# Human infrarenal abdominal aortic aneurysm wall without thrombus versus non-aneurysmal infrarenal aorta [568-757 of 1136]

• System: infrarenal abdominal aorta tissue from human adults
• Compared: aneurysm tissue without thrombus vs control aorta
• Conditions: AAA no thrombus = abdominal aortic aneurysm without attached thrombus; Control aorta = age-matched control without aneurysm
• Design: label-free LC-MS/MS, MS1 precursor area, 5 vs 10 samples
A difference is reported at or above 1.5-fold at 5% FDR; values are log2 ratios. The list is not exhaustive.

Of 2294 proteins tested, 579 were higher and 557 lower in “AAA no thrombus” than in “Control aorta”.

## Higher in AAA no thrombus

| Gene name | Protein id | Description | Log2 fold change | q |
| --- | --- | --- | --- | --- |
| DERA | Q9Y315 | Deoxyribose-phosphate aldolase | +1.5 | 0.0001 |
| PLEKHO2 | Q8TD55 | Pleckstrin homology domain-containing family O member 2 | +1.5 | 0.0007 |
| RUVBL1 | Q9Y265 | RuvB-like 1 | +1.5 | 0.0003 |
| ITIH1 | P19827 | Inter-alpha-trypsin inhibitor heavy chain H1 | +1.5 | 0.05 |
| SNRNP70 | P08621 | U1 small nuclear ribonucleoprotein 70 kDa | +1.5 | 0.0001 |
| PML | P29590 | Protein PML | +1.5 | 0.002 |
| DNAJC13 | O75165 | DnaJ homolog subfamily C member 13 | +1.5 | 0.0001 |
| RBM8A | Q9Y5S9 | RNA-binding protein 8A | +1.5 | 0.01 |
| IGHG3 | P01860 | Immunoglobulin heavy constant gamma 3 | +1.5 | 0.002 |
| CP | P00450 | Ceruloplasmin | +1.5 | 0.001 |
| ALDH1L2 | Q3SY69 | Mitochondrial 10-formyltetrahydrofolate dehydrogenase | +1.5 | 0.02 |
| TIMP1 | P01033 | Metalloproteinase inhibitor 1 | +1.5 | 9e-05 |
| MT-CO2 | P00403 | Cytochrome c oxidase subunit 2 | +1.5 | 3e-06 |
| OSBPL8 | Q9BZF1 | Oxysterol-binding protein-related protein 8 | +1.5 | 0.004 |
| COLGALT1 | Q8NBJ5 | Procollagen galactosyltransferase 1 | +1.5 | 0.01 |
| C4B | P0C0L5 | Complement C4-B | +1.4 | 0.01 |
| DAB2 | P98082 | Disabled homolog 2 | +1.4 | 0.0001 |
| FKBP4 | Q02790 | Peptidyl-prolyl cis-trans isomerase FKBP4 | +1.4 | 0.02 |
| F2 | P00734 | Prothrombin | +1.4 | 0.01 |
| RBP4 | P02753 | Retinol-binding protein 4 | +1.4 | 0.002 |
| CCAR2 | Q8N163 | Cell cycle and apoptosis regulator protein 2 | +1.4 | 0.01 |
| SNRPD3 | P62318 | Small nuclear ribonucleoprotein Sm D3 | +1.4 | 6e-05 |
| PGD | P52209 | 6-phosphogluconate dehydrogenase, decarboxylating | +1.4 | 7e-07 |
| CTSA | X6R8A1 | Lysosomal protective protein | +1.4 | 0.0003 |
| AHSG | C9JV77 | Alpha-2-HS-glycoprotein | +1.4 | 0.001 |
| C4A | P0C0L4 | Complement C4-A | +1.4 | 0.003 |
| HMOX2 | P30519 | Heme oxygenase 2 | +1.4 | 0.006 |
| SAA4 | P35542 | Serum amyloid A-4 protein | +1.4 | 0.002 |
| RPS9 | P46781 | Small ribosomal subunit protein uS4 | +1.4 | 0.0005 |
| PHB2 | J3KPX7 | Prohibitin-2 | +1.4 | 3e-05 |
| NNT | Q13423 | NAD(P) transhydrogenase, mitochondrial | +1.4 | 8e-06 |
| SERPINB9 | P50453 | Serpin B9 | +1.4 | 0.0004 |
| SCCPDH | Q8NBX0 | Saccharopine dehydrogenase-like oxidoreductase | +1.4 | 0.002 |
| NDUFAB1 | O14561 | Acyl carrier protein, mitochondrial | +1.4 | 0.0003 |
| ETF1 | P62495 | Eukaryotic peptide chain release factor subunit 1 | +1.3 | 0.001 |
| SNRPF | P62306 | Small nuclear ribonucleoprotein F | +1.3 | 0.03 |
| ALB | P02768 | Albumin | +1.3 | 0.01 |
| RAB27A | P51159 | Ras-related protein Rab-27A | +1.3 | 0.0008 |
| USP7 | Q93009 | Ubiquitin carboxyl-terminal hydrolase 7 | +1.3 | 0.01 |
| MAGOHB | Q96A72 | Protein mago nashi homolog 2 | +1.3 | 0.001 |
| RPA1 | P27694 | Replication protein A 70 kDa DNA-binding subunit | +1.3 | 0.03 |
| HRG | P04196 | Histidine-rich glycoprotein | +1.3 | 0.003 |
| SERPING1 | P05155 | Plasma protease C1 inhibitor | +1.3 | 0.001 |
| IGLL5 | B9A064 | Immunoglobulin lambda-like polypeptide 5 | +1.3 | 0.002 |
| RPRD1B | Q9NQG5 | Regulation of nuclear pre-mRNA domain-containing protein 1B | +1.3 | 0.0008 |
| CHID1 | J3KNL3 | Chitinase domain-containing protein 1 | +1.3 | 0.01 |
| PPM1F | P49593 | Protein phosphatase 1F | +1.3 | 8e-05 |
| PDP1 | Q9P0J1 | [Pyruvate dehydrogenase [acetyl-transferring]]-phosphatase 1, mitochondrial | +1.3 | 0.001 |
| THBS3 | P49746 | Thrombospondin-3 | +1.3 | 0.002 |
| SHBG | P04278 | Sex hormone-binding globulin | +1.3 | 0.03 |
| RRBP1 | Q9P2E9 | Ribosome-binding protein 1 | +1.3 | 0.001 |
| FLOT1 | O75955 | Flotillin-1 | +1.3 | 0.002 |
| RALB | P11234 | Ras-related protein Ral-B | +1.3 | 9e-05 |
| LRPPRC | P42704 | Leucine-rich PPR motif-containing protein, mitochondrial | +1.3 | 2e-05 |
| UGGT1 | Q9NYU2 | UDP-glucose:glycoprotein glucosyltransferase 1 | +1.2 | 0.0008 |
| DDX5 | J3KTA4 | Probable ATP-dependent RNA helicase DDX5 | +1.2 | 0.0005 |
| CAPG | P40121 | Macrophage-capping protein | +1.2 | 0.001 |
| PSAP | B1AVU8 | Saposin-D | +1.2 | 0.04 |
| TXNDC5 | Q8NBS9 | Thioredoxin domain-containing protein 5 | +1.2 | 2e-05 |
| RALY | Q9UKM9 | RNA-binding protein Raly | +1.2 | 0.0001 |
| FABP5 | Q01469 | Fatty acid-binding protein 5 | +1.2 | 0.005 |
| B2M | F5H6I0 | Beta-2-microglobulin form pI 5.3 | +1.2 | 0.0003 |
| FLOT2 | E7EMK3 | Flotillin-2 | +1.2 | 0.0003 |
| DHX15 | O43143 | ATP-dependent RNA helicase DHX15 | +1.2 | 0.03 |
| PRDX4 | Q13162 | Peroxiredoxin-4 | +1.2 | 0.0001 |
| HNRNPC | P07910 | Heterogeneous nuclear ribonucleoproteins C1/C2 | +1.2 | 0.0001 |
| VAMP8 | Q9BV40 | Vesicle-associated membrane protein 8 | +1.2 | 0.02 |
| ECM1 | Q16610 | Extracellular matrix protein 1 | +1.2 | 0.03 |
| COX6C | P09669 | Cytochrome c oxidase subunit 6C | +1.2 | 1e-05 |
| ACAT1 | P24752 | Acetyl-CoA acetyltransferase, mitochondrial | +1.2 | 9e-05 |
| PSMA3 | P25788 | Proteasome subunit alpha type-3 | +1.2 | 0.0008 |
| SF3A1 | Q15459 | Splicing factor 3A subunit 1 | +1.2 | 0.02 |
| ENTPD1 | P49961 | Ectonucleoside triphosphate diphosphohydrolase 1 | +1.2 | 0.003 |
| HLA-A | P04439 | HLA class I histocompatibility antigen, A alpha chain | +1.2 | 0.0007 |
| RPL17 | P18621 | Large ribosomal subunit protein uL22 | +1.2 | 0.0008 |
| CTSB | P07858 | Cathepsin B | +1.2 | 5e-05 |
| UQCRC2 | P22695 | Cytochrome b-c1 complex subunit 2, mitochondrial | +1.2 | 8e-05 |
| COL15A1 | P39059 | Collagen alpha-1(XV) chain | +1.2 | 0.02 |
| SRSF11 | Q05519 | Serine/arginine-rich splicing factor 11 | +1.2 | 0.005 |
| GLB1 | P16278 | Beta-galactosidase | +1.2 | 0.01 |
| ARHGDIB | P52566 | Rho GDP-dissociation inhibitor 2 | +1.2 | 7e-05 |
| NUDT21 | O43809 | Cleavage and polyadenylation specificity factor subunit 5 | +1.2 | 0.03 |
| ALDH16A1 | Q8IZ83 | Aldehyde dehydrogenase family 16 member A1 | +1.2 | 0.001 |
| RAP2B | P61225 | Ras-related protein Rap-2b | +1.2 | 0.02 |
| SRP54 | P61011 | Signal recognition particle subunit SRP54 | +1.1 | 0.009 |
| HSPD1 | P10809 | 60 kDa heat shock protein, mitochondrial | +1.1 | 7e-06 |
| ALDH18A1 | P54886 | Delta-1-pyrroline-5-carboxylate synthase | +1.1 | 0.006 |
| CSK | P41240 | Tyrosine-protein kinase CSK | +1.1 | 0.004 |
| CPVL | Q9H3G5 | Probable serine carboxypeptidase CPVL | +1.1 | 0.0006 |
| FUS | P35637 | RNA-binding protein FUS | +1.1 | 0.006 |
| HSPH1 | Q92598 | Heat shock protein 105 kDa | +1.1 | 0.02 |
| CYCS | P99999 | Cytochrome c | +1.1 | 9e-05 |
| CCDC22 | O60826 | Coiled-coil domain-containing protein 22 | +1.1 | 0.01 |
| C1QBP | Q07021 | Complement component 1 Q subcomponent-binding protein, mitochondrial | +1.1 | 9e-06 |

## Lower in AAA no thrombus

| Gene | Accession | Protein name | Log2 fold change | q |
| --- | --- | --- | --- | --- |
| CRK | P46108 | Adapter molecule crk | -1.5 | 1e-06 |
| SPART | Q8N0X7 | Spartin | -1.5 | 0.008 |
| DFFA | O00273 | DNA fragmentation factor subunit alpha | -1.5 | 0.0005 |
| CHMP2B | Q9UQN3 | Charged multivesicular body protein 2b | -1.5 | 0.0001 |
| ALDH3A2 | P51648 | Aldehyde dehydrogenase family 3 member A2 | -1.5 | 3e-06 |
| EPN2 | O95208 | Epsin-2 | -1.5 | 0.003 |
| GSTM3 | P21266 | Glutathione S-transferase Mu 3 | -1.5 | 0.001 |
| TRMT112 | Q9UI30 | Multifunctional methyltransferase subunit TRM112-like protein | -1.5 | 0.002 |
| CTSF | Q9UBX1 | Cathepsin F | -1.5 | 0.02 |
| TMX4 | Q9H1E5 | Thioredoxin-related transmembrane protein 4 | -1.5 | 0.01 |
| SEPT10 | B5ME97 | Septin 10, isoform CRA_c | -1.5 | 5e-05 |
| SERPINA3 | P01011 | Alpha-1-antichymotrypsin | -1.5 | 0.04 |
| KANK2 | Q63ZY3 | KN motif and ankyrin repeat domain-containing protein 2 | -1.5 | 9e-06 |
| ACTN4 | O43707 | Alpha-actinin-4 | -1.5 | 9e-06 |
| DYNC1LI1 | Q9Y6G9 | Cytoplasmic dynein 1 light intermediate chain 1 | -1.5 | 0.002 |
| HNRNPAB | Q99729 | Heterogeneous nuclear ribonucleoprotein A/B | -1.5 | 3e-07 |
| EFEMP2 | O95967 | EGF-containing fibulin-like extracellular matrix protein 2 | -1.5 | 0.03 |
| ACYP2 | P14621 | Acylphosphatase-2 | -1.5 | 0.0002 |
| MPP7 | Q5T2T1 | MAGUK p55 subfamily member 7 | -1.4 | 0.009 |
| WDR44 | Q5JSH3 | WD repeat-containing protein 44 | -1.4 | 0.0001 |
| GMDS | O60547 | GDP-mannose 4,6 dehydratase | -1.4 | 0.0006 |
| SELENOM | Q8WWX9 | Selenoprotein M | -1.4 | 0.002 |
| GNB4 | Q9HAV0 | Guanine nucleotide-binding protein subunit beta-4 | -1.4 | 0.0001 |
| ISYNA1 | Q9NPH2 | Inositol-3-phosphate synthase 1 | -1.4 | 0.003 |
| CTHRC1 | Q96CG8 | Collagen triple helix repeat-containing protein 1 | -1.4 | 0.003 |
| FGL2 | Q14314 | Fibroleukin | -1.4 | 0.008 |
| EFHD1 | Q9BUP0 | EF-hand domain-containing protein D1 | -1.4 | 0.0001 |
| CD9 | G8JLH6 | CD9 antigen | -1.4 | 3e-05 |
| ROCK2 | O75116 | Rho-associated protein kinase 2 | -1.4 | 7e-06 |
| EML2 | O95834 | Echinoderm microtubule-associated protein-like 2 | -1.4 | 0.004 |
| LNPK | Q9C0E8 | Endoplasmic reticulum junction formation protein lunapark | -1.4 | 0.0001 |
| LMO7 | Q8WWI1 | LIM domain only protein 7 | -1.4 | 0.04 |
| AK4 | P27144 | Adenylate kinase 4, mitochondrial | -1.4 | 8e-06 |
| SGCB | Q16585 | Beta-sarcoglycan | -1.4 | 0.0001 |
| MYO1D | O94832 | Unconventional myosin-Id | -1.4 | 0.002 |
| CNN2 | B4DUT8 | Calponin-2 | -1.4 | 0.0005 |
| PFKP | Q01813 | ATP-dependent 6-phosphofructokinase, platelet type | -1.4 | 0.0001 |
| MT1G | P13640 | Metallothionein-1G | -1.4 | 0.04 |
| ACTN1 | P12814 | Alpha-actinin-1 | -1.4 | 7e-06 |
| WFS1 | O76024 | Wolframin | -1.4 | 0.001 |
| SH3BGRL | O75368 | Adapter SH3BGRL | -1.4 | 2e-06 |
| IFIT5 | Q13325 | Interferon-induced protein with tetratricopeptide repeats 5 | -1.4 | 0.008 |
| AIDA | Q96BJ3 | Axin interactor, dorsalization-associated protein | -1.3 | 0.007 |
| PGRMC1 | O00264 | Membrane-associated progesterone receptor component 1 | -1.3 | 6e-05 |
| UBXN1 | Q04323 | UBX domain-containing protein 1 | -1.3 | 0.0002 |
| CFD | K7ERG9 | Complement factor D | -1.3 | 0.003 |
| DLG1 | Q12959 | Disks large homolog 1 | -1.3 | 0.006 |
| EMD | P50402 | Emerin | -1.3 | 0.0009 |
| ATXN10 | Q9UBB4 | Ataxin-10 | -1.3 | 0.008 |
| PDAP1 | Q13442 | 28 kDa heat- and acid-stable phosphoprotein | -1.3 | 4e-06 |
| PSMC1 | P62191 | 26S proteasome regulatory subunit 4 | -1.3 | 0.0004 |
| HSPA1A | P08107 | Heat shock 70 kDa protein 1A/1B | -1.3 | 1e-06 |
| THSD4 | Q6ZMP0 | Thrombospondin type-1 domain-containing protein 4 | -1.3 | 0.003 |
| L3HYPDH | Q96EM0 | Trans-3-hydroxy-L-proline dehydratase | -1.3 | 0.02 |
| CAVIN1 | Q6NZI2 | Caveolae-associated protein 1 | -1.3 | 2e-07 |
| UBQLN2 | Q9UHD9 | Ubiquilin-2 | -1.3 | 0.0004 |
| PLPBP | O94903 | Pyridoxal phosphate homeostasis protein | -1.3 | 9e-05 |
| CAPN2 | P17655 | Calpain-2 catalytic subunit | -1.3 | 4e-07 |
| KIF5B | P33176 | Kinesin-1 heavy chain | -1.3 | 4e-06 |
| TLN1 | Q9Y490 | Talin-1 | -1.3 | 2e-06 |
| RAB11FIP5 | Q9BXF6 | Rab11 family-interacting protein 5 | -1.3 | 0.01 |
| ENO1 | P06733 | Alpha-enolase | -1.3 | 5e-05 |
| RAB21 | Q9UL25 | Ras-related protein Rab-21 | -1.3 | 0.0002 |
| HEBP1 | Q9NRV9 | Heme-binding protein 1 | -1.3 | 0.001 |
| SPR | P35270 | Sepiapterin reductase | -1.3 | 5e-06 |
| MAPK1 | P28482 | Mitogen-activated protein kinase 1 | -1.3 | 2e-07 |
| UCC1 | A4D1W8 | Ependymin related protein 1 (Zebrafish), isoform CRA_b | -1.3 | 0.01 |
| LGALS1 | P09382 | Galectin-1 | -1.3 | 0.0002 |
| SNTB2 | Q13425 | Beta-2-syntrophin | -1.3 | 4e-05 |
| DPYSL3 | Q14195 | Dihydropyrimidinase-related protein 3 | -1.3 | 4e-06 |
| TRIOBP | Q9H2D6 | TRIO and F-actin-binding protein | -1.3 | 0.008 |
| STUB1 | Q9UNE7 | E3 ubiquitin-protein ligase CHIP | -1.3 | 0.0007 |
| RAB5B | P61020 | Ras-related protein Rab-5B | -1.3 | 4e-05 |
| SLK | Q9H2G2 | STE20-like serine/threonine-protein kinase | -1.3 | 0.002 |
| SUOX | P51687 | Sulfite oxidase, mitochondrial | -1.3 | 0.01 |
| RARRES2 | Q99969 | Retinoic acid receptor responder protein 2 | -1.3 | 0.02 |
| NAPG | Q99747 | Gamma-soluble NSF attachment protein | -1.2 | 2e-05 |
| PTMS | P20962 | Parathymosin | -1.2 | 1e-06 |
| KLC1 | E7EVH7 | Kinesin light chain 1 | -1.2 | 5e-05 |
| PEF1 | Q9UBV8 | Peflin | -1.2 | 3e-05 |
| RDX | P35241 | Radixin | -1.2 | 0.0009 |
| GUK1 | B1ANH2 | Guanylate kinase | -1.2 | 5e-05 |
| VASN | Q6EMK4 | Vasorin | -1.2 | 0.02 |
| SSH3 | Q8TE77 | Protein phosphatase Slingshot homolog 3 | -1.2 | 0.008 |
| UCHL1 | P09936 | Ubiquitin carboxyl-terminal hydrolase isozyme L1 | -1.2 | 0.0002 |
| PRKRA | O75569 | Interferon-inducible double-stranded RNA-dependent protein kinase activator A | -1.2 | 3e-05 |
| PTPRG | P23470 | Receptor-type tyrosine-protein phosphatase gamma | -1.2 | 0.002 |
| RIC8A | Q9NPQ8 | Chaperone Ric-8A | -1.2 | 0.05 |
| GLS | O94925 | Glutaminase kidney isoform, mitochondrial | -1.2 | 0.002 |
| SUSD2 | Q9UGT4 | Sushi domain-containing protein 2 | -1.2 | 0.009 |
| CZIB | Q9NWV4 | CXXC motif containing zinc binding protein | -1.2 | 4e-05 |
| LIN7C | Q9NUP9 | Protein lin-7 homolog C | -1.2 | 0.001 |
| NMT1 | P30419 | Glycylpeptide N-tetradecanoyltransferase 1 | -1.2 | 0.001 |
| ATP2B4 | P23634 | Plasma membrane calcium-transporting ATPase 4 | -1.2 | 0.001 |
| BDH2 | Q9BUT1 | Dehydrogenase/reductase SDR family member 6 | -1.2 | 3e-05 |
| ITPR1 | Q14643 | Inositol 1,4,5-trisphosphate-gated calcium channel ITPR1 | -1.2 | 0.0005 |